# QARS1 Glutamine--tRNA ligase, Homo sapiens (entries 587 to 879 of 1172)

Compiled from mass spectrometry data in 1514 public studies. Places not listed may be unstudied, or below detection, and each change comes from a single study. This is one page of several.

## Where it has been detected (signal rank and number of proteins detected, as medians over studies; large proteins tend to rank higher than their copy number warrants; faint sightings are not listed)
• neurons [no. 1100 of 5800 (1 study)]
• C3A cells [no. 820 of 3400 (1 study)]
• bone marrow stromal cells [no. 750 of 2800 (2 studies, 460 to 1000)]
• HMy2.C1R cells [no. 1200 of 7700 (1 study)]
• NCM460 cells [no. 520 of 1300 (1 study)]
• peripheral blood leukocytes [no. 910 of 4100 (1 study)]
• Ewing sarcoma cells [no. 1200 of 7300 (1 study)]
• CD4+ CAR-T cells [no. 1000 of 5100 (1 study)]
• head and neck squamous cell carcinoma tumor [no. 1400 of 9200 (1 study)]
• paraganglioma [no. 840 of 3500 (1 study)]
• A549-ACE2 cells (Homo sapiens with Severe acute respiratory syndrome-related coronavirus) [no. 1100 of 5700 (1 study)]
• peripheral blood mononuclear cells [no. 1100 of 5900 (5 studies, 660 to 1700)]
• RCC4 cells [no. 1100 of 6300 (1 study)]
• adipose-derived stem cells [no. 800 of 3100 (1 study)]
• N/TERT-1 keratinocytes [no. 1200 of 6900 (1 study)]
• heart left ventricle [no. 940 of 4300 (4 studies, 470 to 1200)]
• hepatocytes [no. 860 of 3500 (7 studies, 570 to 1100)]
• SGBS preadipocytes [no. 740 of 2600 (1 study)]
• CD4+ T cells [no. 1000 of 5200 (4 studies, 800 to 1600)]
• SK-N-BE(2) cells (Homo sapiens with Human alphaherpesvirus 3) [no. 1100 of 5600 (1 study)]
• stem cell-derived islets [no. 990 of 4700 (1 study)]
• pancreatic ductal adenocarcinoma cells [no. 550 of 1400 (1 study)]
• monocyte-derived macrophages [no. 910 of 3900 (10 studies, middle half 630 to 1000)]
• cytotrophoblast progenitor cells [no. 790 of 2900 (1 study)]
• liver spheroids [no. 890 of 3700 (2 studies, 800 to 990)]
• thymus [no. 810 of 3100 (1 study)]
• Panc 10.05 cells [no. 1100 of 5500 (1 study)]
• 3D bone model [no. 860 of 3300 (1 study)]
• primary hepatocytes [no. 1000 of 4900 (3 studies, 980 to 1100)]
• liver [no. 1000 of 4700 (21 studies, middle half 660 to 1200)]
• coronary artery endothelial cells [no. 930 of 3900 (4 studies, 350 to 1800)]
• intrahepatic cholangiocarcinoma cell lines [no. 780 of 2700 (1 study)]
• CD4+CCR6+ T cells [no. 1100 of 5000 (1 study)]
• midbrain organoids [no. 1000 of 4400 (2 studies, 610 to 1400)]
• OSU-CLL cells [no. 440 of 840 (1 study)]
• HFF cells infected with parasites (Toxoplasma gondii with Homo sapiens) [no. 970 of 4000 (1 study)]
• PANC-1 and stellate cell co-culture [no. 720 of 2200 (1 study)]
• bone marrow leukemic blasts [no. 710 of 2200 (1 study)]
• NLF cells [no. 920 of 3600 (1 study)]
• SUIT-2.028 cells [no. 640 of 1700 (1 study)]
• articular chondrocytes [no. 1300 of 7200 (1 study)]
• hematopoietic stem cells [no. 920 of 3500 (1 study)]
• type 2 skeletal muscle fibers [no. 680 of 1900 (1 study)]
• LGG275 astrocytoma cells [no. 1100 of 5300 (1 study)]
• circulating osteoprogenitor cells [no. 840 of 2900 (1 study)]
• neuroepithelial stem cells [no. 890 of 3200 (1 study)]
• myospheres [no. 780 of 2500 (1 study)]
• AML cells [no. 1200 of 6000 (3 studies, 1100 to 1200)]
• MNT-1 cells [no. 1200 of 5800 (2 studies, 970 to 1400)]
• osteoblasts [no. 1300 of 7100 (1 study)]
• thyroid gland [no. 1000 of 4100 (2 studies, 990 to 1100)]
• ocular surface [no. 640 of 1600 (1 study)]
• HPDE cells [no. 800 of 2500 (1 study)]
• H1944 cells [no. 830 of 2700 (1 study)]
• dentate gyrus [no. 1100 of 4900 (1 study)]
• WI-38 cells [no. 810 of 2500 (1 study)]
• skull bone marrow [no. 1100 of 4300 (1 study)]
• skin tumor [no. 1300 of 6500 (1 study)]
• BE(2)-C cells [no. 1200 of 5400 (2 studies)]
• HFFF-TERT fibroblasts (Homo sapiens with human cytomegalovirus) [no. 1200 of 5800 (1 study)]
• Merkel cell carcinoma xenograft tumor (Homo sapiens with Mus musculus) [no. 1700 of 11000 (1 study)]
• NCI-H660 cells [no. 1600 of 9500 (1 study)]
• glioblastoma tumor [no. 910 of 3100 (1 study)]
• BT40 cells [no. 1100 of 4600 (1 study)]
• pelvis [no. 1200 of 5400 (1 study)]
• induced hepatocytes [no. 1200 of 5900 (1 study)]
• pancreatic cancer cell lines [no. 960 of 3500 (1 study)]
• differentiated neurons [no. 920 of 3200 (1 study)]
• cartilage chondrocytes [no. 910 of 3100 (1 study)]
• H1975 cells [no. 900 of 3000 (1 study)]
• ascending colon [no. 790 of 2300 (1 study)]
• lung [no. 960 of 3400 (9 studies, middle half 740 to 1200)]
• brown adipocytes [no. 920 of 3100 (1 study)]
• iPSC-derived neural stem cells (Homo sapiens with Zika virus) [no. 640 of 1500 (1 study)]
• gastric tumor tissue [no. 640 of 1500 (1 study)]
• OCI cells [no. 900 of 2900 (1 study)]
• adrenal gland [no. 1300 of 6300 (3 studies, 1000 to 1300)]
• skin-derived mast cells [no. 1100 of 4100 (1 study)]
• stratum corneum [no. 1000 of 3500 (1 study)]
• maternal-fetal contact region [no. 580 of 1200 (1 study)]
• imBMEP-A cells [no. 1000 of 3500 (1 study)]
• RMG-1 cells [no. 850 of 2500 (1 study)]
• glomeruli [no. 1000 of 3800 (2 studies, 1000 to 1100)]
• endometrial organoids [no. 550 of 1100 (1 study)]
• CD8+ T cells [no. 890 of 2800 (2 studies, 800 to 980)]
• regulatory T cells [no. 940 of 3100 (1 study)]
• kidney [no. 990 of 3400 (6 studies, 280 to 1200)]
• iPSC-derived neural stem cells [no. 660 of 1500 (1 study)]
• SK-N-BE(2)-C cells [no. 1200 of 4700 (1 study)]
• blastocyst [no. 1300 of 5800 (1 study)]
• KGN cells [no. 1100 of 4100 (3 studies, 480 to 1100)]
• lung microvascular endothelial cells [no. 1200 of 4600 (1 study)]
• H1688 cells [no. 800 of 2200 (1 study)]
• iPSC-derived dopaminergic neurons [no. 1600 of 8800 (1 study)]
• ventricular zone [no. 880 of 2600 (1 study)]
• H460 cells [no. 1200 of 4800 (2 studies, 830 to 1600)]
• HD-MB03 cells [no. 1200 of 4300 (2 studies, 930 to 1400)]
• rectal cancer [no. 1100 of 4000 (1 study)]
• intestine [no. 900 of 2600 (1 study)]
• oral squamous cell carcinoma [no. 1200 of 4600 (1 study)]
• Hs68 cells [no. 600 of 1200 (1 study)]
• prostate tumor orthograft (Homo sapiens with Mus musculus) [no. 960 of 3000 (1 study)]
• visceral adipose tissue [no. 860 of 2400 (2 studies, 850 to 880)]
• type 1 skeletal muscle fibers [no. 770 of 1900 (1 study)]
• Huh7 cells (Homo sapiens with Dengue virus) [no. 760 of 1800 (1 study)]
• SCC-25 cells [no. 1000 of 3300 (1 study)]
• memory T cells [no. 1300 of 5500 (1 study)]
• MDA-MB-435 cells [no. 820 of 2000 (1 study)]
• iPSC-derived neural stem cells (Homo sapiens with Dengue virus) [no. 710 of 1500 (1 study)]
• naive T cells [no. 1400 of 5400 (1 study)]
• endometrium [no. 1200 of 4000 (1 study)]
• differentiated SH-SY5Y cells [no. 670 of 1300 (1 study)]
• CuFi-5 cells [no. 1100 of 3700 (1 study)]
• choroid plexus organoids [no. 1500 of 6300 (1 study)]
• osteosarcoma cells [no. 1600 of 7100 (1 study)]
• breast [no. 950 of 2600 (5 studies, 640 to 1300)]
• breast cell lines [no. 900 of 2300 (1 study)]
• Huh7 cells (Homo sapiens with Zika virus) [no. 790 of 1800 (1 study)]
• skeletal muscle [no. 870 of 2200 (15 studies, middle half 780 to 1200)]
• NUGC-4 cells [no. 900 of 2300 (1 study)]
• brain organoids (Homo sapiens with Oropouche virus) [no. 1400 of 5200 (1 study)]
• small airway [no. 960 of 2600 (1 study)]
• neutrophils [no. 1000 of 2900 (5 studies, 590 to 1800)]
• perirhinal cortex [no. 1300 of 4900 (1 study)]
• oral squamous cell carcinoma tissue [no. 780 of 1700 (1 study)]
• hepatocyte spheroids [no. 1100 of 3200 (3 studies, 880 to 1100)]
• vertebra [no. 1400 of 5700 (1 study)]
• iPSC-derived midbrain progenitor cells [no. 1600 of 6700 (1 study)]
• tonsil [no. 1400 of 5000 (1 study)]
• iPSC-derived skeletal muscle cells [no. 650 of 1200 (1 study)]
• cardiac microtissue [no. 1100 of 3300 (1 study)]
• T-ALL cells [no. 880 of 2100 (1 study)]
• hepatocyte-like cells [no. 1100 of 3300 (1 study)]
• soleus muscle [no. 1300 of 4700 (2 studies, 1100 to 1600)]
• upper respiratory tract swabs (Homo sapiens with Severe acute respiratory syndrome coronavirus 2) [no. 670 of 1200 (1 study)]
• HBLAK cells [no. 950 of 2400 (1 study)]
• conventional CD4+ T cells [no. 1100 of 3000 (1 study)]
• pancreatic tumor stroma [no. 860 of 1900 (1 study)]
• 1411H cells [no. 900 of 2100 (1 study)]
• carotid atherosclerotic plaque [no. 1300 of 4400 (1 study)]
• CA1 region of hippocampus [no. 1500 of 5300 (1 study)]
• iPSC-derived midbrain dopaminergic neurons [no. 1600 of 6800 (2 studies, 1600 to 1700)]
• HEK293T cells (Homo sapiens with Human immunodeficiency virus 1) [no. 600 of 890 (1 study)]
• dermis [no. 1000 of 2500 (2 studies, 880 to 1100)]
• endometrial stromal cells [no. 720 of 1300 (1 study)]
• cortical plate [no. 1000 of 2600 (1 study)]
• left ventricle [no. 1400 of 5000 (5 studies, 880 to 1900)]
• platelets [no. 1200 of 3300 (6 studies, 700 to 1600)]
• embryo [no. 700 of 1200 (1 study)]
• HGEK-16 gingival keratinocytes (Homo sapiens with Aggregatibacter aphrophilus) [no. 1200 of 3300 (1 study)]
• HepaRG cells [no. 960 of 2200 (3 studies, 520 to 1300)]
• HCA2 fibroblasts [no. 910 of 2000 (1 study)]
• Flp-In T-REx 293 cells [no. 1900 of 8300 (1 study)]
• CD3+ T cells [no. 1200 of 3100 (1 study)]
• skull [no. 1300 of 4200 (2 studies, 1100 to 1600)]
• pancreatic stroma [no. 930 of 2000 (1 study)]
• fibroblastic foci [no. 930 of 2000 (2 studies, 780 to 1100)]
• olfactory mucosa [no. 1200 of 3300 (1 study)]
• HCT-15 cells [no. 1600 of 5900 (2 studies, 780 to 2400)]
• germinal vesicle oocytes [no. 1600 of 6000 (1 study)]
• duodenum [no. 770 of 1300 (2 studies, 710 to 830)]
• HK-2 cells [no. 1400 of 4600 (2 studies, 1100 to 1800)]
• entorhinal cortex [no. 1500 of 4800 (1 study)]
• HGEK-16 gingival keratinocytes (Homo sapiens with Aggregatibacter actinomycetemcomitans) [no. 1200 of 3300 (1 study)]
• blood neutrophils [no. 1300 of 4000 (7 studies, 1100 to 1900)]
• tear fluid [no. 1200 of 3000 (5 studies, 460 to 1500)]
• placental villi [no. 1200 of 3200 (1 study)]
• EBC-1 cells [no. 1500 of 5000 (2 studies, 1400 to 1600)]
• HGEK-16 gingival keratinocytes (Homo sapiens with Aggregatibacter aphrophilus with Aggregatibacter actinomycetemcomitans) [no. 1200 of 3300 (1 study)]
• left atrial appendage [no. 1000 of 2200 (1 study)]
• SiHa cells [no. 820 of 1400 (1 study)]
• substantia nigra [no. 1600 of 5000 (2 studies, 1400 to 1700)]
• C-33 A cells [no. 810 of 1400 (1 study)]
• interventricular septum [no. 1600 of 5400 (1 study)]
• HGEK-16 gingival keratinocytes [no. 1200 of 3100 (1 study)]
• Huh7 cells (Homo sapiens with Poliovirus) [no. 930 of 1800 (1 study)]
• placental villi (Homo sapiens with Zika virus) [no. 1300 of 3200 (1 study)]
• oocytes [no. 970 of 1900 (1 study)]
• lung alveoli [no. 920 of 1700 (1 study)]
• thoracic aorta [no. 1800 of 6800 (1 study)]
• glomerulus [no. 970 of 1900 (3 studies, 760 to 1000)]
• heart [no. 1500 of 4200 (3 studies, 970 to 1500)]
• myotubes [no. 1100 of 2500 (3 studies, 530 to 1200)]
• anterior lens capsule [no. 1700 of 5500 (1 study)]
• monocytes [no. 1200 of 2900 (4 studies, 510 to 1300)]
• proximal colon [no. 900 of 1600 (1 study)]
• infrarenal aorta [no. 1100 of 2300 (1 study)]
• urinary bladder [no. 1300 of 3100 (2 studies, 950 to 1600)]
• hippocampal graft (Homo sapiens with Mus musculus) [no. 2000 of 7600 (1 study)]
• gastric tumor stroma [no. 910 of 1500 (1 study)]
• gingiva [no. 880 of 1400 (1 study)]
• neuroblastoma cells [no. 1400 of 3800 (1 study)]
• white matter [no. 1700 of 5200 (2 studies, 1400 to 2000)]
• aortic smooth muscle cells [no. 1700 of 5300 (1 study)]
• distal colon [no. 930 of 1600 (1 study)]
• muscle-tendon tissue [no. 1300 of 3000 (1 study)]
• cerebral cortex [no. 1700 of 5500 (4 studies, 1300 to 2000)]
• right ventricle myocardium [no. 1200 of 2600 (1 study)]
• myocardium [no. 1300 of 2800 (1 study)]
• bone marrow [no. 1500 of 3800 (2 studies, 1300 to 1700)]
• CD8+ T cell clones [no. 1300 of 2800 (1 study)]
• amniotic fluid cells [no. 1300 of 2700 (1 study)]
• placenta [no. 1100 of 2100 (2 studies, 500 to 1700)]
• uterine fluid [no. 1200 of 2400 (1 study)]
• blood platelets [no. 1100 of 1900 (3 studies, 1100 to 1300)]
• thyroid [no. 1100 of 1900 (1 study)]
• gingival crevicular fluid (Homo sapiens with microbial community) [no. 1200 of 2500 (1 study)]
• brain [no. 1700 of 4900 (4 studies, 1300 to 2400)]
• decidua [no. 1100 of 1900 (1 study)]
• MDA-MB-436 cells [no. 1000 of 1600 (1 study)]
• epithelium overlying fibroblastic foci [no. 1300 of 2500 (1 study)]
• gastric tumor tissue immune cells [no. 1000 of 1600 (1 study)]
• brainstem [no. 1600 of 4000 (1 study)]
• B cells [no. 1800 of 4900 (2 studies, 1700 to 1900)]
• tumor-associated macrophages [no. 1700 of 4700 (2 studies, 650 to 2800)]
• tumor interstitial fluid [no. 1200 of 2200 (1 study)]
• olfactory bulb [no. 1400 of 3000 (2 studies, 1200 to 1600)]
• mature scar [no. 960 of 1400 (1 study)]
• bile duct [no. 1800 of 4600 (1 study)]
• mural thrombus [no. 1100 of 1700 (1 study)]
• HEK293A cells [no. 1700 of 4400 (1 study)]
• cortical neurons [no. 1200 of 2200 (1 study)]
• terminal ileum [no. 1000 of 1500 (1 study)]
• urine [no. 1200 of 2300 (1 study)]
• high-grade glioma [no. 1500 of 3500 (2 studies, 770 to 2300)]
• sonicate fluid [no. 1400 of 2700 (1 study)]
• sputum [no. 1300 of 2200 (2 studies, 940 to 1600)]
• trigeminal ganglion [no. 1300 of 2300 (1 study)]
• lung airway cells [no. 1000 of 1500 (1 study)]
• frontal lobe [no. 1500 of 3000 (1 study)]
• pheochromocytoma cells [no. 1700 of 3600 (1 study)]
• right atrial appendage [no. 1700 of 3900 (1 study)]
• subcutaneous adipose tissue [no. 1700 of 3900 (3 studies, 900 to 2000)]
• meninges [no. 1600 of 3100 (1 study)]
• skin mast cells [no. 1500 of 2900 (1 study)]
• 2-cell embryo [no. 2200 of 6100 (1 study)]
• adipose tissue mast cells [no. 1600 of 3000 (1 study)]
• bile [no. 1300 of 2000 (2 studies, 1200 to 1400)]
• left ventricle myocardium [no. 1500 of 2700 (2 studies, 1300 to 1700)]
• umbilical cord blood [no. 1300 of 2200 (1 study)]
• cerebellum [no. 1800 of 3700 (3 studies, 1100 to 2200)]
• premotor cortex [no. 1700 of 3700 (1 study)]
• femoral artery [no. 1800 of 3600 (1 study)]
• monocyte-derived mature dendritic cells (Homo sapiens with Human alphaherpesvirus 1) [no. 1800 of 3900 (1 study)]
• carotid artery [no. 1400 of 2200 (1 study)]
• aortic valve [no. 1800 of 3800 (1 study)]
• alveolar type 2 epithelial cells [no. 1500 of 2600 (1 study)]
• temporal cortex [no. 2100 of 4800 (2 studies, 1900 to 2300)]
• temporal lobe [no. 1800 of 3800 (1 study)]
• PEO1 cells [no. 2400 of 6300 (1 study)]
• dorsolateral prefrontal cortex [no. 1600 of 2800 (1 study)]
• hippocampus [no. 2200 of 4800 (3 studies, 1300 to 2700)]
• melanoma tumor [no. 1700 of 2700 (1 study)]
• IMR-32 cells [no. 1800 of 3200 (1 study)]
• anus [no. 1700 of 2600 (1 study)]
• medulla oblongata [no. 1800 of 2900 (1 study)]
• spleen [no. 1900 of 3200 (1 study)]
• temporal artery [no. 2200 of 4200 (1 study)]
• sensorimotor cortex [no. 1900 of 3200 (1 study)]
• frontal cortex [no. 2200 of 3900 (4 studies, 1700 to 2500)]
• diffuse intrinsic pontine glioma cells [no. 1800 of 2600 (1 study)]
• occipital artery [no. 2300 of 4200 (1 study)]
• middle temporal gyrus [no. 2100 of 3200 (1 study)]
• mature monocyte-derived dendritic cells (Homo sapiens with human herpesvirus 1) [no. 2400 of 3800 (1 study)]
• mature monocyte-derived dendritic cells [no. 2500 of 3800 (1 study)]
• cervical squamous cell carcinoma cells [no. 3300 of 6300 (1 study)]
• monocyte-derived mature dendritic cells [no. 2600 of 3900 (1 study)]
• monocyte-derived mature dendritic cells (Homo sapiens with Human alphaherpesvirus 2) [no. 2700 of 3900 (1 study)]
• mature monocyte-derived dendritic cells (Homo sapiens with human herpesvirus 2) [no. 2600 of 3800 (1 study)]

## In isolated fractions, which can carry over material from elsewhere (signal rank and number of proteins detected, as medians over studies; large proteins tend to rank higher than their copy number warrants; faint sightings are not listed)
• HEK293T cells, microsomes [no. 130 of 6400 (1 study)]
• fibroblasts, cytosol [no. 170 of 6100 (1 study)]
• MDA-MB-231 cells, sheddome supernatant [no. 100 of 2100 (1 study)]
• fibroblasts, cytosol (Homo sapiens with Murine respirovirus) [no. 180 of 5900 (1 study)]
• MIHA cells, extracellular vesicles [no. 120 of 1800 (1 study)]
• retinal pigment epithelium, mitochondria-enriched fraction [no. 200 of 4100 (1 study)]
• DiFi cells, extracellular nanoparticles [no. 120 of 1300 (1 study)]
• BLaER1 cells, chromatin [no. 240 of 4800 (1 study)]
• HEK293 cells, soluble fraction [no. 230 of 4300 (1 study)]
• SW1353 cells, ribosomes [no. 70 of 360 (1 study)]
• HEK293 cells, polysome fractions 9-10 [no. 200 of 2900 (1 study)]
• substantia nigra pars compacta, neuromelanin granules [no. 130 of 1200 (1 study)]
• PLB-985 cells, extracellular vesicles [no. 140 of 1400 (1 study)]
• MDA-MB-231 cells, culture medium [no. 200 of 2800 (2 studies, 200 to 210)]
• HCT116 cells, cytoplasm [no. 230 of 3000 (2 studies, 190 to 280)]
• metastatic melanoma tissue, extracellular vesicles [no. 360 of 6000 (1 study)]
• IMR-90 cells, insoluble fraction [no. 400 of 7300 (1 study)]
• HL-60 cells, nucleus [no. 170 of 1300 (1 study)]
• MDA-MB-468 cells, culture medium [no. 240 of 2400 (1 study)]
• L363 cells, cell surface [no. 270 of 3000 (1 study)]
• PC-3 cells, extracellular vesicles [no. 300 of 3600 (1 study)]
• HEK293 cells, cytosol [no. 300 of 3500 (1 study)]
• pancreatic ductal adenocarcinoma cells, secretome [no. 290 of 3100 (1 study)]
• primary NK cells, extracellular vesicles [no. 240 of 1700 (1 study)]